**Homo sapiens GPC4, Glypican-4 (entries 1 to 217 of 434)**

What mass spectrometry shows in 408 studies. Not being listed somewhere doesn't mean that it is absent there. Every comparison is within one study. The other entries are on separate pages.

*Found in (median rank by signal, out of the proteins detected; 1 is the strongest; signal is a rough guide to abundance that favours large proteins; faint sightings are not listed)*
telencephalic organoids: rank 210 of 5900 (1 study)
brain organoids (Homo sapiens with Oropouche virus): rank 270 of 5200 (1 study)
iPSC-derived astrocytes (Homo sapiens with JC polyomavirus): rank 460 of 7600 (1 study)
frontal lobe: rank 320 of 3000 (1 study)
stem cell-derived cerebral organoids: rank 550 of 5600 (1 study)
COR-L24 cells: rank 720 of 8500 (1 study)
KYSE-270 cells: rank 720 of 8300 (1 study)
HAP1 cells: rank 710 of 7000 (10 studies, middle half 510 to 1200)
embryonic stem cells: rank 720 of 7100 (6 studies, 140 to 1400)
monocyte-derived macrophages: rank 680 of 5900 (3 studies, 670 to 1600)
glioblastoma stem cells: rank 500 of 2900 (2 studies, 450 to 540)
cerebral organoids: rank 710 of 5700 (8 studies, middle half 450 to 1200)
carotid artery: rank 460 of 2200 (1 study)
pheochromocytoma cells: rank 630 of 3600 (1 study)
astrocytes (Homo sapiens with Human immunodeficiency virus 1 with Severe acute respiratory syndrome coronavirus 2): rank 790 of 5600 (1 study)
astrocytes: rank 810 of 5600 (1 study)
RCC4 cells: rank 870 of 6300 (1 study)
glioma stem cells: rank 940 of 7000 (3 studies, 340 to 4800)
iPSC-derived cardiomyocyte differentiation culture: rank 740 of 4400 (1 study)
1411H cells: rank 520 of 2100 (1 study)
teratoma: rank 690 of 3400 (1 study)
lentoid bodies: rank 1100 of 8700 (1 study)
astrocytes (Homo sapiens with Severe acute respiratory syndrome coronavirus 2): rank 890 of 5600 (1 study)
iPSC-derived cardiomyocytes: rank 970 of 6500 (3 studies, 660 to 1800)
thoracic aorta: rank 1000 of 6800 (1 study)
induced pluripotent stem cells: rank 1100 of 7300 (17 studies, middle half 830 to 1500)
microglia: rank 1100 of 7200 (1 study)
iPSC-derived neural cells: rank 1200 of 8300 (1 study)
foreskin fibroblasts: rank 1300 of 9000 (1 study)
D283 Med cells: rank 1400 of 9600 (1 study)
iPSC-derived astrocytes: rank 1200 of 6800 (3 studies, 320 to 3100)
neural stem cell spheroids: rank 750 of 2600 (1 study)
iPSC-derived cardiac cells: rank 1200 of 6800 (1 study)
craniopharyngioma: rank 890 of 3600 (1 study)
H9 embryonic stem cells: rank 1000 of 4600 (1 study)
infrarenal aorta: rank 730 of 2300 (1 study)
U251 cells: rank 1100 of 5400 (3 studies, 560 to 1600)
seminal plasma: rank 430 of 780 (1 study)
carotid atherosclerotic plaque: rank 910 of 3000 (2 studies, 630 to 1200)
semen: rank 700 of 1800 (1 study)
urine: rank 740 of 2000 (7 studies, 410 to 1500)
iPS cells: rank 990 of 3400 (5 studies, 670 to 2700)
midbrain organoids: rank 1400 of 6300 (1 study)
THP-1 macrophages: rank 1300 of 4900 (7 studies, 640 to 2900)
iPSC-derived cortical neurons: rank 1400 of 5500 (2 studies, 1200 to 1600)
ChiPS4 cells: rank 1200 of 3900 (1 study)
SaOS-2 cells: rank 1400 of 5400 (2 studies, 1000 to 1900)
iPSC-derived myoblasts: rank 1500 of 5700 (1 study)
proximal tubular epithelial cells: rank 1700 of 6400 (1 study)
brainstem organoids: rank 1200 of 3000 (1 study)
femoral artery: rank 1300 of 3600 (1 study)
THP-1 cells (Homo sapiens with Mycobacterium marinum): rank 1200 of 3100 (1 study)
iPSC-derived macrophages: rank 1300 of 3400 (2 studies, 640 to 1900)
sperm: rank 1400 of 4000 (7 studies, 1100 to 1800)
NT2-D1 cells: rank 1500 of 4800 (1 study)
MRC-5 cells: rank 1700 of 5900 (1 study)
ERα-CALUX cells: rank 1500 of 4700 (1 study)
QBI-293 cells: rank 1900 of 7000 (1 study)
bile duct: rank 1600 of 4600 (1 study)
induced hepatocytes: rank 1800 of 5900 (1 study)
amniotic fluid: rank 980 of 1700 (2 studies, 870 to 1100)
cardiac organoids: rank 2000 of 6600 (1 study)
NCI-H660 cells: rank 2400 of 9500 (1 study)
NCI-H929 cells: rank 2300 of 8500 (1 study)
U2OS cells: rank 2100 of 7300 (4 studies, 1200 to 5900)
Huh7 cells (Homo sapiens with Poliovirus): rank 1100 of 1800 (1 study)
pluripotent stem cells: rank 2000 of 5600 (1 study)
ARPE-19 cells: rank 2400 of 8300 (1 study)
colon submucosa/wall: rank 1500 of 3000 (1 study)
SW1710 cells: rank 1400 of 2500 (1 study)
Huh7 cells (Homo sapiens with Dengue virus): rank 1200 of 1800 (1 study)
iPSC-derived cardioids: rank 1900 of 4600 (1 study)
C-28/I2 cells: rank 1700 of 3800 (1 study)
MO3.13 cells: rank 1600 of 3100 (1 study)
neural progenitor cells: rank 2300 of 6500 (4 studies, 830 to 3000)
Huh7 cells (Homo sapiens with Zika virus): rank 1200 of 1800 (1 study)
cultured adipocytes: rank 2200 of 6000 (1 study)
iPSC-derived neurons: rank 2400 of 6800 (4 studies, 1100 to 3600)
occipital artery: rank 1900 of 4200 (1 study)
dermal fibroblasts: rank 2200 of 5800 (2 studies, 2000 to 2500)
MRC-5 cells (Homo sapiens with Simian adenovirus Y25 with Severe acute respiratory syndrome coronavirus 2): rank 2300 of 5900 (1 study)
pancreatic tumor: rank 2700 of 8200 (2 studies, 1800 to 3700)
appendix: rank 1400 of 2000 (1 study)
osteoblasts: rank 2600 of 7100 (1 study)
hippocampal graft (Homo sapiens with Mus musculus): rank 2700 of 7600 (1 study)
KURAMOCHI cells: rank 2200 of 5100 (1 study)
double-positive cells: rank 2400 of 5800 (1 study)
mammary xenograft tumor (Homo sapiens with Mus musculus): rank 2800 of 8100 (1 study)
3D bone model: rank 1800 of 3300 (1 study)
monocytes (Homo sapiens with Zika virus): rank 1700 of 2800 (1 study)
liver: rank 2500 of 6300 (2 studies, 1500 to 3500)
neural stem cells: rank 2900 of 8400 (2 studies, 2100 to 3700)
uterine fluid: rank 1600 of 2400 (1 study)
urinary bladder: rank 2200 of 4600 (1 study)
cortical organoids: rank 2300 of 4900 (4 studies, 830 to 2500)
LPS141 cells: rank 2700 of 6600 (1 study)
DAOY cells: rank 2700 of 7000 (1 study)
kidney organoids: rank 2100 of 3800 (2 studies, 2000 to 2200)
liver metastasis: rank 2900 of 7000 (1 study)
ventricular zone: rank 1800 of 2600 (1 study)
neurons: rank 2600 of 5800 (1 study)
NT2 cells: rank 2700 of 6100 (2 studies, 990 to 4500)
T-REx-293 cells: rank 3400 of 8900 (1 study)
skeletal muscle: rank 2200 of 3800 (2 studies, 1500 to 2900)
bone marrow stromal cells: rank 1900 of 2800 (2 studies, 970 to 2800)
Calu-3 cells (Homo sapiens with Severe acute respiratory syndrome coronavirus 2): rank 2700 of 5700 (2 studies, 2300 to 3100)
osteosarcoma cells: rank 3100 of 7100 (1 study)
mitral valve: rank 2000 of 3000 (1 study)
embryoid bodies: rank 3100 of 7200 (1 study)
kidney tubulointerstitium: rank 3000 of 6800 (1 study)
muscle-tendon tissue: rank 2000 of 3000 (1 study)
heart: rank 2500 of 4300 (2 studies, 2400 to 2500)
iPSC-derived neuronal cells: rank 3300 of 7600 (1 study)
stem cell-derived islets: rank 2600 of 4700 (1 study)
PC-3 cells: rank 3500 of 8300 (2 studies, 2800 to 4100)
renal proximal tubular epithelial cells: rank 3300 of 7500 (1 study)
kidney tubules: rank 2700 of 5000 (1 study)
LS174T cells: rank 3000 of 6000 (1 study)
glioblastoma primary cells: rank 2200 of 3200 (1 study)
temporal lobe: rank 2400 of 3800 (1 study)
Ewing sarcoma xenograft tumors (Homo sapiens with Mus musculus): rank 2900 of 5600 (1 study)
ovarian tumor: rank 3400 of 7300 (3 studies, 3200 to 3500)
lung: rank 3900 of 9800 (2 studies)
induced neurons: rank 3500 of 7600 (3 studies, 1100 to 3600)
Huh7 xenograft tumor (Homo sapiens with Mus musculus): rank 2600 of 4400 (1 study)
aortic valve: rank 2500 of 3800 (1 study)
colon mucosa: rank 2700 of 4600 (2 studies, 2600 to 2800)
SW620 cells: rank 3300 of 6700 (4 studies, 1700 to 3800)
temporal cortex: rank 2600 of 4300 (1 study)
giant cell tumor of bone cells: rank 3400 of 7000 (1 study)
renal proximal tubular epithelial cells (Homo sapiens with BK polyomavirus): rank 3500 of 7500 (1 study)
temporal artery: rank 2600 of 4200 (1 study)
colorectal cancer organoid cells: rank 2800 of 4700 (2 studies, 1700 to 3900)
HEK293T cells: rank 3500 of 7100 (13 studies, middle half 3200 to 4600)
THP-1 macrophages (Homo sapiens with Vaccinia virus): rank 3500 of 7200 (1 study)
HT-29 cells: rank 3000 of 5100 (2 studies, 1400 to 4500)
KM12SM cells: rank 3400 of 6700 (1 study)
iPSC-derived midbrain dopaminergic neurons: rank 3400 of 6800 (2 studies, 3300 to 3500)
colorectal tumor: rank 4200 of 10000 (1 study)
stem cell-derived cardiomyocyte aggregates: rank 2700 of 4000 (1 study)
MM.1S cells: rank 3500 of 6900 (4 studies, 2100 to 4800)
JHOC-5 cells: rank 3500 of 6900 (2 studies, 2900 to 4200)
glioblastoma cells: rank 3600 of 7200 (3 studies, 3100 to 3700)
HEK293 cells: rank 3600 of 7100 (21 studies, middle half 2900 to 4600)
coronary artery smooth muscle cells: rank 2800 of 4000 (1 study)
choroid plexus organoids: rank 3500 of 6300 (1 study)
hESC-derived organoids: rank 3700 of 7200 (1 study)
RKO cells: rank 3200 of 5200 (1 study)
SK-OV-3 cells: rank 3100 of 4900 (1 study)
BT-20 cells: rank 4000 of 8100 (1 study)
cerebral cortex: rank 3500 of 6200 (2 studies, 3200 to 3800)
prostate cancer organoids: rank 3800 of 7100 (1 study)
HCT116 cells: rank 4100 of 8300 (5 studies, 3700 to 7000)
breast tumor: rank 3700 of 6700 (1 study)
blastocyst: rank 3400 of 5800 (1 study)
MCF7 cells: rank 4000 of 7600 (2 studies, 3000 to 4900)
gastric cancer cell lines: rank 4000 of 7500 (1 study)
white matter: rank 3900 of 6900 (1 study)
right atrium: rank 3400 of 5200 (1 study)
SU.86.86 cells: rank 4200 of 7900 (1 study)
MDA-MB-231 cells: rank 3300 of 4900 (2 studies, 3200 to 3400)
2-cell embryo: rank 3700 of 6100 (1 study)
KM12 cells: rank 3900 of 6700 (1 study)
iPSC-derived midbrain progenitor cells: rank 3900 of 6700 (1 study)
trophectoderm-like cells: rank 4400 of 8600 (1 study)
Ishikawa cells: rank 4000 of 6800 (1 study)
KM12L4a cells: rank 3600 of 5600 (1 study)
Flp-In 293 cells: rank 4300 of 7700 (1 study)
differentiated neural progenitor cells: rank 3800 of 5900 (1 study)
head and neck squamous cell carcinoma tumor: rank 4900 of 9200 (1 study)
A673 cells: rank 3900 of 5900 (2 studies, 3600 to 4300)
MelJuSo cells: rank 4200 of 6700 (1 study)
heart left ventricle: rank 4300 of 6800 (2 studies, 3200 to 5300)
prefrontal cortex: rank 4800 of 8500 (1 study)
organotypic epidermis: rank 4300 of 6700 (1 study)
melanoma cells: rank 4500 of 7400 (1 study)
SW480 cells: rank 4500 of 7200 (2 studies, 3600 to 5400)
germinal vesicle oocytes: rank 4200 of 6000 (1 study)
GP2d cells: rank 4300 of 6200 (1 study)
Hep3B2.1-7 cells: rank 4500 of 6600 (1 study)
HMC3 cells: rank 5000 of 8200 (1 study)
KM12C cells: rank 4600 of 6800 (1 study)
OVCAR-3 cells: rank 5200 of 8700 (2 studies, 4000 to 6400)
colon goblet cells: rank 4700 of 6800 (1 study)
valve interstitial cells: rank 5000 of 7600 (1 study)
Huh7 cells: rank 4900 of 7200 (1 study)
bone marrow mesenchymal stem cells: rank 4800 of 7100 (1 study)
WM239A cells: rank 4900 of 7100 (1 study)
TT cells: rank 5200 of 8100 (1 study)
Merkel cell carcinoma xenograft tumor (Homo sapiens with Mus musculus): rank 6100 of 11000 (1 study)
JJN-3 cells: rank 5500 of 8400 (1 study)
colon organoids: rank 5300 of 7500 (1 study)
A375 cells: rank 6300 of 9000 (1 study)
MDA-MB-468 cells: rank 7100 of 11000 (1 study)

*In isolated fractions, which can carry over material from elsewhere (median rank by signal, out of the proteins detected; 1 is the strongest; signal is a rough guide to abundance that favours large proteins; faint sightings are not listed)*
induced pluripotent stem cells, culture medium: rank 39 of 1600 (1 study)
iPSC-derived astrocytes, culture medium: rank 83 of 3100 (1 study)
REH cells, cell surface: rank 73 of 2300 (1 study)
cerebral organoids, extracellular vesicles: rank 67 of 1300 (1 study)
iPSC-derived astrocytes, extracellular vesicles: rank 150 of 3600 (1 study)
MCF10A cells, extracellular vesicles: rank 100 of 1000 (1 study)
Man-13 embryonic stem cells, culture medium: rank 160 of 2300 (1 study)
iPSC-derived astrocytes, extracellular vesicles (Homo sapiens with JC polyomavirus): rank 210 of 3600 (1 study)
keratinocytes, culture medium: rank 130 of 1200 (1 study)
ARPE-19 cells, extracellular vesicles: rank 180 of 1700 (1 study)
ARPE-19 cells, early endosomes: rank 230 of 2600 (1 study)
MDA-MB-468 cells, culture medium: rank 230 of 2400 (1 study)
LAPC-4 cells, extracellular vesicles: rank 390 of 5600 (1 study)
HEK293T cells, culture medium: rank 260 of 1600 (1 study)
1411H cells, culture medium: rank 210 of 990 (1 study)
HEK293T cells, extracellular vesicles: rank 350 of 2300 (4 studies, 260 to 490)
SW480 cells, culture medium: rank 560 of 5100 (1 study)
aorta, anion exchange late peak: rank 320 of 1700 (1 study)
HAP1 cells, nucleus: rank 360 of 2100 (1 study)
carotid atherosclerotic plaque, extracellular vesicles: rank 260 of 1100 (1 study)
urine, extracellular vesicles: rank 420 of 2700 (3 studies, 210 to 560)
OMM2.5 cells, extracellular vesicles: rank 340 of 1600 (1 study)
SW1573 cells, culture medium: rank 280 of 970 (1 study)